Chpt1 Cholinephosphotransferase 1, Mus musculus

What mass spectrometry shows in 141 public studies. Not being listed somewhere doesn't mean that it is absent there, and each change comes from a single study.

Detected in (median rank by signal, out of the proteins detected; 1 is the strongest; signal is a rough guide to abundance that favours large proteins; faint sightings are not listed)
gonadal white adipocytes; rank 340 of 7600 (1 study)
adipose tissue; rank 580 of 6500 (1 study)
subcutaneous adipose tissue; rank 590 of 6200 (2 studies, 320 to 850)
visceral adipose tissue; rank 660 of 6300 (2 studies, 490 to 820)
kidney tubules; rank 650 of 6100 (2 studies, 600 to 710)
subcutaneous white adipose tissue; rank 930 of 6900 (2 studies, 550 to 1300)
astrocytes; rank 1100 of 6200 (1 study)
quadriceps muscle; rank 1000 of 4700 (2 studies, 390 to 1700)
brown adipose tissue; rank 1100 of 4600 (9 studies, middle half 860 to 1500)
right ventricle; rank 1400 of 4900 (3 studies, 980 to 3000)
gastrocnemius muscle; rank 1200 of 3400 (5 studies, 660 to 1900)
kidney; rank 1600 of 5700 (17 studies, middle half 940 to 2400)
left ventricle; rank 1500 of 4800 (5 studies, 920 to 2700)
skeletal muscle; rank 1200 of 3000 (4 studies, 1000 to 2300)
soleus muscle; rank 1600 of 5100 (2 studies, 1200 to 2000)
cerebellum; rank 1900 of 6900 (3 studies, 1100 to 2800)
left atrium; rank 1700 of 5300 (2 studies, 840 to 2500)
tibialis anterior muscle; rank 1300 of 3000 (1 study)
right atrium; rank 1900 of 5500 (2 studies, 880 to 2800)
thoracic aorta; rank 2200 of 7900 (1 study)
cortex; rank 2200 of 6700 (1 study)
aorta; rank 1800 of 4200 (2 studies, 1400 to 2100)
epididymal white adipose tissue; rank 2000 of 5500 (4 studies, 740 to 3200)
glomerulus; rank 2100 of 5100 (4 studies, 900 to 2700)
skeletal muscle fibers; rank 1200 of 1800 (1 study)
liver; rank 2200 of 5700 (28 studies, middle half 1800 to 2700)
kidney glomerulus; rank 3000 of 8800 (1 study)
Paneth cells (Mus musculus with Salmonella enterica); rank 2200 of 4600 (1 study)
heart; rank 2400 of 4800 (14 studies, middle half 1500 to 3000)
Paneth cells; rank 2400 of 4600 (1 study)
sciatic nerve; rank 2900 of 6700 (4 studies, 2400 to 4800)
lung; rank 3300 of 8800 (4 studies, 1500 to 5100)
cardiomyocytes; rank 2200 of 3900 (2 studies, 1100 to 3400)
glomeruli; rank 3500 of 9700 (1 study)
gastric epithelial cells; rank 2400 of 4400 (1 study)
podocytes; rank 2800 of 5500 (2 studies, 2300 to 3300)
heart left ventricle; rank 2600 of 4700 (2 studies, 2100 to 3000)
testis; rank 3400 of 7800 (2 studies, 3100 to 3600)
brain; rank 3300 of 6800 (6 studies, 2200 to 6000)
spinal cord stem cell cultures; rank 2900 of 4900 (1 study)
alveolar type 2 cells; rank 2600 of 3700 (1 study)
glomerular endothelial cells; rank 2800 of 4000 (1 study)
nucleus pulposus; rank 2900 of 4300 (1 study)
hepatocytes; rank 3900 of 7100 (2 studies, 2600 to 5300)
hypothalamus; rank 3900 of 6600 (2 studies, 3500 to 4200)
embryonic fibroblasts; rank 4300 of 8200 (3 studies, 4100 to 6200)
microglia; rank 4200 of 7000 (3 studies, 2600 to 6000)
intestinal epithelial cells; rank 4500 of 7300 (1 study)
pancreatic islets; rank 5000 of 8500 (2 studies, 4700 to 5300)
splenic red pulp macrophages; rank 4400 of 6400 (1 study)
dorsal root ganglion; rank 5200 of 8800 (2 studies, 3800 to 6600)
colon; rank 5600 of 9400 (2 studies, 4700 to 6400)

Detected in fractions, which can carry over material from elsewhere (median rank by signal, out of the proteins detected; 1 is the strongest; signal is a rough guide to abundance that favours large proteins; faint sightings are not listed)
gonadal white adipocytes, culture medium; rank 730 of 6900 (1 study)
adipocytes, extracellular vesicles; rank 470 of 1800 (1 study)

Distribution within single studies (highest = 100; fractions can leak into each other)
kidney 100, liver 28, brain 18
kidney 100, liver 62, brain 23
sciatic nerve 100, dorsal spinal cord 67, dorsal root ganglion 50

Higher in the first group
Compound 27 Elovl1 inhibitor (7 days) vs vehicle [membrane fraction of bone marrow cells from INR leukemic mice co-cultured with bone marrow endothelial cells]: 1.6-fold (n=3)
C. rodentium-attached vs non-attached cells, CRM12 infection at 6 dpi [EpCAM+ colonic epithelial cells sorted from distal colon of C57BL/6 mice]: 1.4-fold (n=3)
Alpk3 W1538X mutant (control AAV9) vs wild type [hearts of adult C57BL/6J mice]: 1.5-fold (n=5)
4 weeks vs 1 week of age [kidney of C57BL/6J mice]: 2.9-fold (n=10)
hepatocyte Tsc1 knockout with RagA GTP vs wild type [livers of adult female mice after 24 h fasting]: 1.4-fold (n=4)
hepatocyte-specific Atg7 knockout vs control [cytoplasmic fraction of livers from 3-month-old C57BL/6 mice]: 2.3-fold
hepatocyte Atg7 knockout with p62 S351A vs control [cytoplasmic fraction of livers from 3-month-old C57BL/6 mice]: 3-fold
high-fat diet vs control diet [subcutaneous white adipose tissue of adult male C57BL/6 mice]: 2.2-fold (n=6)

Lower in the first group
wild-type C. rodentium-attached cells (6 dpi) vs uninfected [EpCAM+ colonic epithelial cells sorted from distal colon of C57BL/6 mice]: 1.8-fold (n=3)
Hpb infection (day 14) vs naive, in mast cell ST2 cKO mice [duodenum of adult MCPT5Cre x ST2f/f mast cell ST2 conditional knockout mice]: 2.3-fold (n=4)
medium from Atg7 knockout adipocytes vs medium from wild type adipocytes, both on high-fat diet [medium conditioned for 24 h by gonadal white adipose tissue adipocytes from high-fat-diet-fed mice]: 2.6-fold (n=4)
wild-type Citrobacter rodentium infection vs uninfected [intestinal epithelial cells isolated from the colon of mice]: 1.4-fold (n=2)
unilateral ureteral obstruction vs sham operation [kidney of adult mice]: 5.9-fold (n=5)
CCl4 vs olive oil control [liver of male C57BL/6 mice]: 1.5-fold (n=3)
liver-specific Lonp1 knockout vs wild type [liver of mice]: 4.7-fold (n=3)
C26 tumour-bearing cachexia vs PBS control, both vehicle-treated [liver of adult male CD2F1 mice]: 1.8-fold (n=4)
bleomycin (21 days) vs PBS, in wild type [lung of adult C57BL/6J mice]: 1.4-fold (n=3)
Ndufs4 knockout vs non-targeting control [allograft tumors of mouse melanoma cells grown in C57BL/6 mice]: 1.4-fold (n=4)
Pkp2 conditional knockout vs control [right ventricle of mice]: 1.6-fold (n=5)

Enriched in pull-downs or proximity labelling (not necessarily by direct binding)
PSD95 intrabody-TurboID vs control TurboID, AppNL-G-F mice, 1 month [biotinylated proteins captured from hippocampal CA1 pyramidal neurons of mice]: 2.6-fold (n=4)
HNF1B pull-down vs IgG control [chromatin immunoprecipitates from formaldehyde-crosslinked kidney of C57BL/6N mice]: quantified only in HNF1B (n=4)

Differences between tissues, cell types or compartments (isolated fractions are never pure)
kidney vs brain [Mus musculus]: 5.4-fold higher (n=2)
kidney vs brain [Mus musculus]: 4.3-fold higher (n=2)
kidney vs liver, ZT10 [Mus musculus nuclear extract]: quantified only in Kidney ZT10 (n=3)
Lgr5-high cells vs Lgr5-low cells [Mus musculus]: 1.7-fold lower (n=12)
liver vs brain [Mus musculus]: 2.7-fold higher (n=2)
nucleus vs whole cell input [mouse neural stem cells]: 4.7-fold higher (n=4)